# Danio rerio ppm1k, protein phosphatase 1K (PP2C domain containing)

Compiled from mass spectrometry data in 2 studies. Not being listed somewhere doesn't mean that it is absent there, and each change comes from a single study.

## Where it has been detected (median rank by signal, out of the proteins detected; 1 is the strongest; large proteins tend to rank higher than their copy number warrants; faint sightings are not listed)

atrium; no. 2200 of 5300 (1 study)
ventricle; no. 2400 of 5000 (1 study)
embryo; no. 5200 of 7700 (1 study)